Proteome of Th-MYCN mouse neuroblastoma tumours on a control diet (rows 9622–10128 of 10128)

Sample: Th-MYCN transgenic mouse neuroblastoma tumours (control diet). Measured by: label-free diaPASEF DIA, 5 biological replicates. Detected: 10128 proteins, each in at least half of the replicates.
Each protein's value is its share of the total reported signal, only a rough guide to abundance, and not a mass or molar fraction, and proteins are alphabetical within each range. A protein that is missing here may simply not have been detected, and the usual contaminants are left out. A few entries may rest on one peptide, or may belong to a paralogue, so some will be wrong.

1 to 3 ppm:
1700017B05Rik, Uncharacterized protein C15orf39 homolog
Afg2b, ATPase family gene 2 protein homolog B
Cbx6, Chromobox protein homolog 6
Cerk, Ceramide kinase
Dact3, Dapper homolog 3
Foxm1, Forkhead box protein M1
Gpatch3, G patch domain-containing protein 3
Grik2, Glutamate receptor ionotropic, kainate 2
Nlrp4c, NACHT, LRR and PYD domains-containing protein 4C
Phlpp1, PH domain leucine-rich repeat-containing protein phosphatase 1
Ptp4a1, Protein tyrosine phosphatase type IVA 1
Pxmp4, Peroxisomal membrane protein 4
Rai2, Retinoic acid-induced protein 2
Rassf5, Ras association domain-containing protein 5
St3gal4, CMP-N-acetylneuraminate-beta-galactosamide-alpha-2,3-sialyltransferase 4

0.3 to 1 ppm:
Aass, Alpha-aminoadipic semialdehyde synthase, mitochondrial
Abhd14a, Protein ABHD14A
Abtb1, Ankyrin repeat and BTB/POZ domain-containing protein 1
Adcy7, Adenylate cyclase type 7
Adgra2, Adhesion G protein-coupled receptor A2
Adgra3, Adhesion G protein-coupled receptor A3
Adgrb2, Adhesion G protein-coupled receptor B2
Adgre4, Adhesion G protein-coupled receptor E4
Ago3, Protein argonaute-3
Agxt2, Alanine--glyoxylate aminotransferase 2, mitochondrial
Aldh3a1, Aldehyde dehydrogenase, dimeric NADP-preferring
Ankrd34a, Ankyrin repeat domain 34A
Ankrd34b, Ankyrin repeat domain-containing protein 34B
Ano1, Anoctamin-1
Apbb3, Amyloid-beta A4 precursor protein-binding family B member 3
Apoa5, Apolipoprotein A-V
Apobr, Apolipoprotein B receptor
Arel1, Apoptosis-resistant E3 ubiquitin protein ligase 1
Armc5, Armadillo repeat-containing protein 5
Asphd1, Aspartate beta-hydroxylase domain-containing protein 1
Atf7, Cyclic AMP-dependent transcription factor ATF-7
Atg4d, Cysteine protease ATG4D
Atp2b3, Calcium-transporting ATPase
Atp6v1c2, V-type proton ATPase subunit C 2
Atp8b4, Phospholipid-transporting ATPase
Atrn, Attractin
Atxn7l3, Ataxin-7-like protein 3
B3galnt2, UDP-GalNAc:beta-1,3-N-acetylgalactosaminyltransferase 2
Bcl7b, B-cell CLL/lymphoma 7 protein family member B
Begain, Brain-enriched guanylate kinase-associated protein
Bend5, BEN domain-containing protein 5
Bpifa2, BPI fold-containing family A member 2
Brinp2, BMP/retinoic acid-inducible neural-specific protein 2
C1galt1c1, C1GALT1-specific chaperone 1
C1ql1, C1q-related factor
C2cd4c, C2 calcium-dependent domain-containing protein 4C
Cacna2d2, Voltage-dependent calcium channel subunit alpha-2/delta-2
Cacnb2, Voltage-dependent L-type calcium channel subunit beta-2
Cacng3, Voltage-dependent calcium channel gamma-3 subunit
Caprin2, Caprin-2
Caskin2, Caskin-2
Cass4, Cas scaffolding protein family member 4
Cavin4, Caveolae-associated protein 4
Ccdc69, Coiled-coil domain-containing protein 69
Ccdc71, Coiled-coil domain-containing protein 71
Ccnd3, G1/S-specific cyclin-D3
Ccnf, Cyclin-F
Cd200r1, Cell surface glycoprotein CD200 receptor 1
Cd22, B-cell receptor CD22
Cd300lf, CMRF35-like molecule 1
Cdk14, Cyclin-dependent kinase 14
Cdk18, Cyclin-dependent kinase 18
Cdkl5, Cyclin-dependent kinase-like 5
Ceacam1, CEA cell adhesion molecule 1
Cenpn, Centromere protein N
Chchd5, Coiled-coil-helix-coiled-coil-helix domain-containing protein 5
Chodl, Chondrolectin
Chrnb1, Acetylcholine receptor subunit beta
Chst7, Carbohydrate sulfotransferase 7
Cldn3, Claudin-3
Cln6, Ceroid-lipofuscinosis, neuronal 6
Cma1, Chymase
Cnnm1, Metal transporter CNNM1
Coa6, Cytochrome c oxidase assembly factor 6 homolog
Cops9, COP9 signalosome complex subunit 9
Cpa3, Mast cell carboxypeptidase A
Cpap, Centrosomal P4.1-associated protein
Ctnnal1, Alpha-catulin
Cyp2d9, Cytochrome P450 2D9
Cyp2j9, unspecific monooxygenase
Cyp4a12b/Cyp4a12a, Cytochrome P450 4A12B
Daam2, Disheveled-associated activator of morphogenesis 2
Dagla, Diacylglycerol lipase-alpha
Dapk2, Death-associated protein kinase 2
Ddr2, Discoidin domain-containing receptor 2
Dennd3, DENN domain-containing protein 3
Dnah2, Dynein axonemal heavy chain 2
Dnah3, Dynein axonemal heavy chain 3
Dnase1l1, Deoxyribonuclease-1-like 1
Dpf3, Zinc finger protein DPF3
Dusp16, Dual specificity phosphatase 16
Dusp22, Dual specificity protein phosphatase 22
Dynll2, Dynein light chain 2, cytoplasmic
E2f5, Transcription factor E2F5
E2f8, Transcription factor E2F8
E4f1, Transcription factor E4F1
Echdc2, Enoyl-CoA hydratase domain-containing protein 2, mitochondrial
Efhb, EF-hand domain-containing family member B
Egfl8, Epidermal growth factor-like protein 8
Eml6, Echinoderm microtubule-associated protein-like 6
Ercc8, DNA excision repair protein ERCC-8
Evc2, Limbin
Fam13b, Protein FAM13B
Fam174a, Membrane protein FAM174A
Fbxl7, F-box/LRR-repeat protein 7
Fbxo2, F-box only protein 2
Fbxo33, F-box only protein 33
Fer1l5, Fer-1-like protein 5
Fgd6, FYVE, RhoGEF and PH domain-containing protein 6
Fgfr1, Fibroblast growth factor receptor 1
Fkbp14, Peptidyl-prolyl cis-trans isomerase FKBP14
Flvcr1, Choline/ethanolamine transporter FLVCR1
Fmn2, Formin-2
Fos, Protein c-Fos
Fosl2, Fos-related antigen 2
Foxn1, Forkhead box protein N1
Fuz, Protein fuzzy homolog
Galnt13, Polypeptide N-acetylgalactosaminyltransferase 13
Galnt6, Polypeptide N-acetylgalactosaminyltransferase 6
Gas2l1, GAS2-like protein 1
Gas7, Growth arrest-specific protein 7
Gbgt1, Globoside alpha-1,3-N-acetylgalactosaminyltransferase 1
Gdf11, Growth/differentiation factor 11
Gem, GTP-binding protein GEM
Gfra3, GDNF family receptor alpha-3
Gjc1, Gap junction gamma-1 protein
Gm16253, Predicted gene 16253
Gng4, Guanine nucleotide-binding protein G(I)/G(S)/G(O) subunit gamma-4
Gpat3, Glycerol-3-phosphate acyltransferase 3
Gpatch2l, G patch domain-containing protein 2-like
Gpr22, G-protein coupled receptor 22
Gucy2f, Retinal guanylyl cyclase 2
H3c1, Histone H3.1
Hdac9, histone deacetylase
Hecw2, E3 ubiquitin-protein ligase HECW2
Hhip, Hedgehog-interacting protein
Hmgn1, Non-histone chromosomal protein HMG-14
Hrc, Histidine rich calcium binding protein
Hrob, Homologous recombination OB-fold protein
Hsbp1, Heat shock factor-binding protein 1
Hyal1, Hyaluronidase-1
Hyls1, HYLS1, centriolar and ciliogenesis associated
Id1, DNA-binding protein inhibitor ID-1
Ifi206, Interferon activated gene 206
Ifngr1, Interferon gamma receptor 1
Igdcc4, Immunoglobulin superfamily DCC subclass member 4
Ighv1-5, Immunoglobulin heavy variable V1-5
Ighv2-5, Immunoglobulin heavy variable 2-5
Igkv4-53, Immunoglobulin kappa variable 4-53
Igkv4-63, Immunoglobulin kappa variable 4-63
Igkv5-48, Immunoglobulin kappa variable 5-48
Igkv6-20, Immunoglobulin kappa variable 6-20
Igkv6-32, Immunoglobulin kappa variable 6-32
Igkv8-19, Immunoglobulin kappa variable 8-19
Igkv8-24, Immunoglobulin kappa chain variable 8-24
Igsf9b, Protein turtle homolog B
Il17b, Interleukin-17B
Iyd, Iodotyrosine deiodinase 1
Jrk, Jerky protein
Katnal2, Katanin p60 ATPase-containing subunit A-like 2
Kazn, Kazrin
Kcna2, Potassium voltage-gated channel subfamily A member 2
Kcnh2, Voltage-gated inwardly rectifying potassium channel KCNH2
Kcnj10, ATP-sensitive inward rectifier potassium channel 10
Kcnj3, G protein-activated inward rectifier potassium channel 1
Kcnk1, Potassium channel subfamily K member 1
Kcnk3, Potassium channel subfamily K member 3
Kctd7, BTB/POZ domain-containing protein KCTD7
Kdm5d, Lysine-specific demethylase 5D
Kics2, KICSTOR subunit 2
Kif7, Kinesin-like protein KIF7
Kiz, Centrosomal protein kizuna
Lama1, Laminin subunit alpha-1
Lcorl, Ligand-dependent nuclear receptor corepressor-like protein
Ldhc, L-lactate dehydrogenase C chain
Lgals12, Galectin-12
Lgi4, Leucine-rich repeat LGI family member 4
Lmo7, LIM domain only 7
Loxl2, Lysyl oxidase homolog 2
Lrrc32, Transforming growth factor beta activator LRRC32
Lrrc8b, Volume-regulated anion channel subunit LRRC8B
Lrrcc1, Leucine-rich repeat and coiled-coil domain-containing protein 1
Ly6k, Lymphocyte antigen 6K
Lypd9, LY6/PLAUR domain containing 9
Macrod2, ADP-ribose glycohydrolase MACROD2
Mafk, Transcription factor MafK
Magee2, MAGE family member E2
Map3k6, Mitogen-activated protein kinase kinase kinase 6
Map7, Ensconsin
Marf1, Meiosis regulator and mRNA stability factor 1
Matk, Megakaryocyte-associated tyrosine-protein kinase
Med13l, Mediator of RNA polymerase II transcription subunit 13-like
Mettl8, tRNA N(3)-cytidine methyltransferase METTL8, mitochondrial
Mfhas1, Malignant fibrous histiocytoma-amplified sequence 1 homolog
Mfsd14b, Hippocampus abundant transcript-like protein 1
Mfsd3, Major facilitator superfamily domain-containing protein 3
Mfsd6, Major facilitator superfamily domain containing 6
Mfsd8, Major facilitator superfamily domain-containing protein 8
Mief2, Mitochondrial dynamics protein MID49
Mlx, Max-like protein X
Moap1, Modulator of apoptosis 1
Morc2b, ATPase MORC2B
Mroh3, Maestro heat-like repeat family member 3
Msln, Mesothelin
Mtmr10, Myotubularin-related protein 10
Mup8, Major urinary protein 8
Mynn, Myoneurin
Myt1l, Myelin transcription factor 1-like protein
Myzap, Myocardial zonula adherens protein
Naip2, Baculoviral IAP repeat-containing protein 1b
Narf, Nuclear prelamin A recognition factor
Nat8f4, N-acetyltransferase 8 (GCN5-related) family member 4
Nebl, LIM zinc-binding domain-containing Nebulette
Ngfr, Tumor necrosis factor receptor superfamily member 16
Nhlrc1, E3 ubiquitin-protein ligase NHLRC1
Nhsl1, NHS-like protein 1
Nktr, NK-tumor recognition protein
Notch2, Neurogenic locus notch homolog protein 2
Nprl2, GATOR1 complex protein NPRL2
Npy5r, Neuropeptide Y receptor type 5
Nudt18, 8-oxo-dGDP phosphatase NUDT18
Nus1, Dehydrodolichyl diphosphate synthase complex subunit Nus1
Nyap1, Neuronal tyrosine-phosphorylated phosphoinositide-3-kinase adapter 1
Oas1b, Inactive 2'-5'-oligoadenylate synthase 1B
Olfml2b, Olfactomedin-like protein 2B
Ophn1, Oligophrenin-1
Or10z1, Olfactory receptor
Or13l2, Olfactory receptor
Or4a27, Olfactory receptor
Or4a73, Olfactory receptor
P01665, Ig kappa chain V-III region PC 7043
P01820, Ig heavy chain V region PJ14
P01823, Ig heavy chain V region 36-60
P2ry12, P2Y purinoceptor 12
Pamr1, Inactive serine protease PAMR1
Papln, Papilin
Pcdh7, Protocadherin 7
Pcgf5, Polycomb group RING finger protein 5
Pcyt1b, Choline-phosphate cytidylyltransferase B
Pde8a, High affinity cAMP-specific and IBMX-insensitive 3',5'-cyclic phosphodiesterase 8A
Pdzk1, Na(+)/H(+) exchange regulatory cofactor NHE-RF3
Phkg1, Phosphorylase b kinase gamma catalytic chain, skeletal muscle/heart isoform
Pid1, PTB-containing, cubilin and LRP1-interacting protein
Pik3ip1, Phosphoinositide-3-kinase-interacting protein 1
Pipox, Peroxisomal sarcosine oxidase
Pira12, Paired-Ig-like receptor A12
Pira13, Paired-Ig-like receptor A13
Pla2g4e, Cytosolic phospholipase A2 epsilon
Pla2r1, Secretory phospholipase A2 receptor
Plat, Tissue-type plasminogen activator
Plcl1, Inactive phospholipase C-like protein 1
Pld1, Phospholipase D1
Pld2, Phospholipase D2
Plekha7, Pleckstrin homology domain-containing family A member 7
Plekhh2, Pleckstrin homology domain-containing family H member 2
Plin5, Perilipin-5
Plpp6, Polyisoprenoid diphosphate/phosphate phosphohydrolase PLPP6
Plppr2, Phospholipid phosphatase-related protein type 2
Pm20d2, Xaa-Arg dipeptidase
Pnma8a, Paraneoplastic antigen-like protein 8A
Podn, Podocan
Pomc, Pro-opiomelanocortin
Ppp1r16a, Protein phosphatase 1 regulatory subunit 16A
Ppp1r3a, Protein phosphatase 1 regulatory subunit 3A
Prg2, Bone marrow proteoglycan
Prr14l, Proline rich 14-like
Ptger3, Prostaglandin E2 receptor EP3 subtype
Purg, Purine-rich element-binding protein gamma
Pxmp2, Peroxisomal membrane protein 2
Rab11fip4, Rab11 family-interacting protein 4
Rab43, Ras-related protein Rab-43
Rab7b, Ras-related protein Rab-7b
Rad51d, DNA repair protein RAD51 homolog 4
Rassf8, Ras association domain-containing protein 8
Reck, Reversion-inducing cysteine-rich protein with Kazal motifs
Reln, Reelin
Retnla, Resistin-like alpha
Rev3l, DNA polymerase zeta catalytic subunit
Rfx5, DNA-binding protein Rfx5
Rgmb, Repulsive guidance molecule B
Rgs4, Regulator of G-protein signaling 4
Rhbdf1, Inactive rhomboid protein 1
Rims1, Regulating synaptic membrane exocytosis protein 1
Rin1, Ras and Rab interactor 1
Rmdn2, Regulator of microtubule dynamics protein 2
Rmi1, RecQ-mediated genome instability protein 1
Rmnd5b, E3 ubiquitin-protein transferase RMND5B
Rnf130, E3 ubiquitin-protein ligase RNF130
Rnf149, E3 ubiquitin-protein ligase RNF149
Rnf157, E3 ubiquitin ligase Rnf157
Rnf34, E3 ubiquitin-protein ligase RNF34
Rnf5, E3 ubiquitin-protein ligase RNF5
Robo1, Roundabout homolog 1
Rpl32-ps, Putative large ribosomal subunit protein eL32'
Rpusd1, RNA pseudouridylate synthase domain-containing protein 1
Rtkn, Rhotekin
Saysd1, SAYSvFN domain-containing protein 1
Scart1, Scavenger receptor family member expressed on T cells 1
Scmh1, Polycomb protein SCMH1
Sema7a, Semaphorin-7A
Serac1, Protein SERAC1
Serpina11, Serpin A11
Serpinb2, Plasminogen activator inhibitor 2, macrophage
Sgo2a, Shugoshin 2A
Sgsm2, Small G protein signaling modulator 2
Siah1a, E3 ubiquitin-protein ligase SIAH1A
Sipa1l2, Signal-induced proliferation-associated 1-like protein 2
Skt, Sickle tail protein
Slc12a6, Solute carrier family 12 member 6
Slc16a5, Monocarboxylate transporter 6
Slc1a1, Excitatory amino acid transporter 3
Slc1a3, Excitatory amino acid transporter 1
Slc26a11, Sodium-independent sulfate anion transporter
Slc27a5, Long-chain fatty acid transport protein 5
Slc29a3, Equilibrative nucleoside transporter 3
Slc2a6, Solute carrier family 2, facilitated glucose transporter member 6
Slc36a2, Proton-coupled amino acid transporter 2
Slc39a1, Zinc transporter ZIP1
Slc44a5, Choline transporter-like protein 5
Slc4a3, Anion exchange protein 3
Slc6a2, Sodium-dependent noradrenaline transporter
Slc8b1, Mitochondrial sodium/calcium exchanger protein
Slco2a1, Solute carrier organic anion transporter family member 2A1
Sorcs1, VPS10 domain-containing receptor SorCS1
Sox11, Transcription factor SOX-11
Spire2, Protein spire homolog 2
Sppl3, Signal peptide peptidase-like 3
Spry4, Protein sprouty homolog 4
Srek1ip1, Protein SREK1IP1
Ssh1, Protein phosphatase Slingshot homolog 1
Ssh3, Protein phosphatase Slingshot homolog 3
St6galnac4, Alpha-N-acetyl-neuraminyl-2,3-beta-galactosyl-1,3-N-acetyl-galactosaminide alpha-2,6-sialyltransferase
Stag3, Cohesin subunit SA-3
Stap1, Signal-transducing adaptor protein 1
Sult1d1, Sulfotransferase 1 family member D1
Svep1, Sushi, von Willebrand factor type A, EGF and pentraxin domain-containing protein 1
Sycp2l, Synaptonemal complex protein 2-like
Syde1, Rho GTPase-activating protein SYDE1
Syne3, Nesprin-3
Syt6, Synaptotagmin-6
Taf7l, Transcription initiation factor TFIID subunit 7-like
Tceal5, Transcription elongation factor A protein-like 5
Tcf7, Transcription factor 7
Tek, Angiopoietin-1 receptor
Tesk2, Dual specificity testis-specific protein kinase 2
Tet1, Methylcytosine dioxygenase TET1
Tex19.1, Testis-expressed protein 19.1
Tfpi, Tissue factor pathway inhibitor
Tgfb2, Transforming growth factor beta-2 proprotein
Thbs2, Thrombospondin-2
Tifa, TRAF-interacting protein with FHA domain-containing protein A
Tktl2, Transketolase-like protein 2
Tlr8, Toll-like receptor 8
Tlx3, T-cell leukemia homeobox protein 3
Tmem127, Transmembrane protein 127
Tmem128, Transmembrane protein 128
Tmem130, Transmembrane protein 130
Tmem219, Insulin-like growth factor-binding protein 3 receptor
Tmem40, Transmembrane protein 40
Tmub2, Transmembrane and ubiquitin-like domain-containing protein 2
Tomm7, Mitochondrial import receptor subunit TOM7 homolog
Tp53rkb, EKC/KEOPS complex subunit Tp53rkb
Tprn, Taperin
Tpst2, Protein-tyrosine sulfotransferase 2
Trim16, Tripartite motif-containing protein 16
Trim23, E3 ubiquitin-protein ligase TRIM23
Trim41, E3 ubiquitin-protein ligase TRIM41
Trim50, E3 ubiquitin-protein ligase TRIM50
Trim52, Tripartite motif-containing 52
Trim55, Tripartite motif-containing 55
Tshz1, Teashirt homolog 1
Tspan5, Tetraspanin-5
Ttc34, Tetratricopeptide repeat protein 34
Ttyh2, Protein tweety homolog 2
Ugt3a2, UDP-glucuronosyltransferase 3A2
Ugt8, 2-hydroxyacylsphingosine 1-beta-galactosyltransferase
Unc13a, Protein unc-13 homolog A
Unc5c, Netrin receptor UNC5C
Upk1b, Uroplakin-1b
Ush2A, Usherin
Usp54, Ubiquitin carboxyl-terminal hydrolase 54
Uvssa, UV-stimulated scaffold protein A
Vash2, Tubulinyl-Tyr carboxypeptidase 2
Vmn2r67, Vomeronasal 2, receptor 67
Vps9d1, VPS9 domain-containing protein 1
Vsig10, V-set and immunoglobulin domain-containing protein 10
Wdr5b, WD repeat-containing protein 5B
Zbtb17, Zinc finger and BTB domain-containing protein 17
Zbtb34, Zinc finger and BTB domain containing 34
Zbtb44, Zinc finger and BTB domain-containing protein 44
Zbtb5, Zinc finger and BTB domain-containing protein 5
Zfhx2, Zinc finger homeobox protein 2
Zfp711, Zinc finger protein 711
Zfp738, Zinc finger protein 738
Zfp788, Zinc finger protein 788
Zfp81, Zinc finger protein 81
Zfp937, Zinc finger protein 937
Zfp949, Zinc finger protein 949
Zfp952, Zinc finger protein 952
Zmym6, Zinc finger, MYM-type 6
Znf276, Zinc finger protein 276
Znf335, Zinc finger protein 335
Znf431, Zinc finger protein 431
Znf48, Zinc finger protein 48
Znf574, Zinc finger protein 574
Znf628, Zinc finger protein 628
Znf638, Zinc finger protein 638
Znf704, Zinc finger protein 704
Znf827, Zinc finger protein 827

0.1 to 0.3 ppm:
Abca7, ATP-binding cassette sub-family A member 7
Adam19, Disintegrin and metalloproteinase domain-containing protein 19
Amdhd1, Probable imidazolonepropionase
Aox3, Aldehyde oxidase 3
Arid3c/Arid3a, AT-rich interactive domain-containing protein 3C
Atp8b3, Phospholipid-transporting ATPase IK
Bdp1, Transcription factor TFIIIB component B'' homolog
Brf2, Transcription factor IIIB 50 kDa subunit
Ccr6, C-C chemokine receptor type 6
Cd209g, CD209g antigen
Cenpl, Centromere protein L
Ces5a, Carboxylesterase 5A
Chst2, Carbohydrate sulfotransferase 2
Clec1a, C-type lectin domain family 1 member A
Cyp4f3, Cytochrome P450 4F3
Dnah8, Dynein axonemal heavy chain 8
Dpyd, Dihydropyrimidine dehydrogenase [NADP(+)]
Fam184b, Protein FAM184B
Fastkd3, FAST kinase domain-containing protein 3, mitochondrial
Grip2, Glutamate receptor interacting protein 2
H2-DMb1, H2-M beta1
Heph, Hephaestin
Hmgxb3, HMG box domain containing 3
Ighv3-6, Ig heavy chain V region 3-6
Igkv5-43, Immunoglobulin kappa chain variable 5-43
Jmjd7, Bifunctional peptidase and (3S)-lysyl hydroxylase Jmjd7
Kank1, KN motif and ankyrin repeat domains 1
Kctd2, Potassium channel tetramerisation domain containing 2
Klhl25, Kelch-like protein 25
Lox, Protein-lysine 6-oxidase
Lrmda, Leucine-rich melanocyte differentiation-associated protein
Lrrc38, Leucine-rich repeat-containing protein 38
Ltbp1, Latent-transforming growth factor beta-binding protein 1
Ltbp3, Latent-transforming growth factor beta-binding protein 3
Mast2, Microtubule-associated serine/threonine-protein kinase 2
Mdm2, E3 ubiquitin-protein ligase Mdm2
Mfsd9, Major facilitator superfamily domain-containing protein 9
Mme, Neprilysin
Mup14, Major urinary protein 14
Nek5, Serine/threonine-protein kinase Nek5
Nfil3, Nuclear factor interleukin-3-regulated protein
Notch4, Neurogenic locus notch homolog protein 4
Nup107
Nwd1, NACHT domain- and WD repeat-containing protein 1
Or10g9b, Olfactory receptor 980
Or51f23, Olfactory receptor
Pik3r5, Phosphoinositide 3-kinase regulatory subunit 5
Pstpip2, Proline-serine-threonine phosphatase-interacting protein 2
Ptgdr2, Prostaglandin D2 receptor 2
Rab15, Ras-related protein Rab-15
Ralgds, Ral guanine nucleotide dissociation stimulator
Rnd3, Rho-related GTP-binding protein RhoE
Runx1, Runt-related transcription factor 1
Sap30, Histone deacetylase complex subunit SAP30
Sbno2, Protein strawberry notch homolog 2
Serpinb1b, Leukocyte elastase inhibitor B
Sh3rf1, E3 ubiquitin-protein ligase SH3RF1
Slc26a6, Solute carrier family 26 member 6
Slc41a1, Solute carrier family 41 member 1
Smim19, Small integral membrane protein 19
Sned1, Sushi, nidogen and EGF-like domain-containing protein 1
Stard9, StAR-related lipid transfer protein 9
Svs5, Seminal vesicle secretory protein 5
TCAIM, T-cell activation inhibitor, mitochondrial
Tlr3, Toll-like receptor 3
Top1mt, DNA topoisomerase I, mitochondrial
Tor4a, Torsin-4A
Trip6, Thyroid receptor-interacting protein 6
Trmt2b, tRNA (uracil-5-)-methyltransferase homolog B
Ulbp1, UL16 binding protein 1
Urad, 2-oxo-4-hydroxy-4-carboxy-5-ureidoimidazoline decarboxylase
Vmn2r26, Vomeronasal type-2 receptor 26
Ybx2, Y box protein 2
Zfp212, Zinc finger protein 212
Zfp953, Uncharacterized protein
Zranb1, Ubiquitin thioesterase Zranb1

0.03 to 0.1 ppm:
Ccr8, C-C chemokine receptor type 8
Cpne9, Copine-9
Igkv4-72, Immunoglobulin kappa chain variable 4-72
Klra10, Killer cell lectin-like receptor subfamily A, member 10
Lax1, Lymphocyte transmembrane adapter 1
Nlrp9c, NACHT, LRR and PYD domains-containing protein 9C
Pde1a, Dual specificity calcium/calmodulin-dependent 3',5'-cyclic nucleotide phosphodiesterase 1A
Pierce2, Piercer of microtubule wall 2 protein
Plekhg1, Pleckstrin homology domain containing, family G (with RhoGef domain) member 1
Plscr2, Phospholipid scramblase 2
Serpinb9h, Serine (or cysteine) peptidase inhibitor, clade B, member 9h
Vmn2r70, Vomeronasal 2, receptor 70
Vmn2r73, Vomeronasal 2, receptor 73
Vmn2r74, Vomeronasal 2, receptor 74
Zfp59, Zinc finger protein 59
Zswim9, Uncharacterized protein ZSWIM9

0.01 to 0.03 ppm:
Znf385b, Zinc finger protein 385B